SEC31A, Protein transport protein Sec31A, Felis catus

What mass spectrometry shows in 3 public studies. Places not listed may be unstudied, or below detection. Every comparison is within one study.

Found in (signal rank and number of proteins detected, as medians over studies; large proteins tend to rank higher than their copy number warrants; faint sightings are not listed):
renal cortex | #550 of 2600 (1 study)
renal medulla | #930 of 2400 (1 study)
connective tissue | #1200 of 1800 (1 study)
oocytes | #1600 of 3200 (1 study)